# dUTP diphosphatase (SAOUHSC_02057), Staphylococcus aureus

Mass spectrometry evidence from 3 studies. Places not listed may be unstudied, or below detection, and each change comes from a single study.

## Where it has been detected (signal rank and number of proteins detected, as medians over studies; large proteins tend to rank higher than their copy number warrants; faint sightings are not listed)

- cultured cells; #1000 of 1500 (1 study)

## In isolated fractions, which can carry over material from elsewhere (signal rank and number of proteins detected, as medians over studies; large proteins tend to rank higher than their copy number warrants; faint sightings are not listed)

- cultured cells, culture medium; #150 of 590 (1 study)

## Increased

- sorafenib (1.5 µM) vs DMSO [culture supernatant of Staphylococcus aureus NCTC 8325 cells]: 2.6-fold (n=4)

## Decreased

- stp deletion vs wild type [Staphylococcus aureus cultures exposed to acidic DMEM]: 1.5-fold (n=4)
- monensin-resistant mutant 4 vs susceptible parent strain [Staphylococcus aureus USA300 JE2 strains grown in Mueller-Hinton broth]: 1.6-fold (n=2)